Tcf7 (Transcription factor 7) in Mus musculus

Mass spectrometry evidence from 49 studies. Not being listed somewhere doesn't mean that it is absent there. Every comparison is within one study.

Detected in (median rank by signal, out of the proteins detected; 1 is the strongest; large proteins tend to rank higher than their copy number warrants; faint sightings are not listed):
* thymus  no. 480 of 7800 (3 studies, 450 to 1700)
* T cells  no. 510 of 4000 (3 studies, 280 to 1700)
* naive CD4+ T cells  no. 830 of 3500 (4 studies, 730 to 1000)
* CD4+ T cells  no. 1200 of 6100 (9 studies, middle half 890 to 1800)
* splenic CD4+ T cells  no. 1200 of 1700 (1 study)
* naive CD8+ T cells  no. 2000 of 4700 (2 studies, 1200 to 2700)
* CD8+ T cells  no. 2400 of 6700 (10 studies, middle half 1400 to 3100)
* Th17 cells  no. 2400 of 6000 (1 study)
* activated CD4+ T cells  no. 2300 of 4600 (2 studies, 2100 to 2600)
* spleen T cells  no. 2100 of 3300 (1 study)
* activated splenocytes  no. 3000 of 5000 (1 study)
* spleen  no. 4100 of 8500 (4 studies, 3900 to 6300)
* γδT17 cells  no. 3700 of 6100 (1 study)
* embryonic stem cells  no. 4100 of 6400 (1 study)
* lymph node T cells  no. 4300 of 7000 (1 study)
* ovary  no. 4800 of 7900 (1 study)
* posterior presomitic mesoderm  no. 4700 of 7800 (1 study)
* Th2 cells  no. 5000 of 7200 (1 study)
* colon  no. 5900 of 9400 (2 studies, 5700 to 6100)

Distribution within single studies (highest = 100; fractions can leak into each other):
* thymus 100, spleen 7

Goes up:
* splenic follicular B cells from mice, sorted and activated in culture with anti-IgM and IL-4 for 24 h | Myc knockout vs control | 3.1× (n=3)
* CD8 T cells sorted from lymph nodes of P14 TCR-transgenic mice after in vitro peptide stimulation | PD184352 (2 uM) vs no inhibitor, both GP33-stimulated for 24 h | 2.1× (n=3)
* decellularized extracellular matrix of colon from mice | DSS colitis day 10 vs healthy | 1.8× (n=5)
* mouse embryonic stem cells (E14TG2a) differentiated towards epiblast-like cells | 72 h of epiblast-like cell induction vs untreated | 1.7× (n=4)
* spleen of C57BL/6J mice | 4 weeks vs 1 week of age | 2.3× (n=10)

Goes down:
* primary CD4+ T cells from mice transduced with a Foxk1 vector vs primary CD4+ T cells from mice transduced with an empty vector | FOXK1 overexpression vs empty vector, both activated with CD3/CD28 for 48 h | 1.7× (n=4)
* primary CD4+ T cells from mice transduced with an empty vector | CD3/CD28 activation for 24 h vs non-stimulated, empty vector | 2.6× (n=4)
* primary CD4+ T cells from mice transduced with an empty vector | CD3/CD28 activation for 48 h vs non-stimulated, empty vector | 4.1× (n=4)
* CD8+ T cells from wild-type mice | CD3/CD28 stimulation for 48 h vs not stimulated, Foxk1 knockout | 2.4× (n=4)
* mouse Hepa1-6 hepatoma cells | 6-AN/Cys@ZIF-8 (24 h) vs untreated | 2.7× (n=4)
* naive CD4+ T cells purified from spleens of mice | 24 h activation with anti-CD3/CD28 vs resting, young mice | 3.5× (n=3)

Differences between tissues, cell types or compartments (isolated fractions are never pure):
* Mus musculus | pDC vs cDC2 | 3.6× lower (n=4)
* Mus musculus | thymus vs spleen | 11× higher (n=3)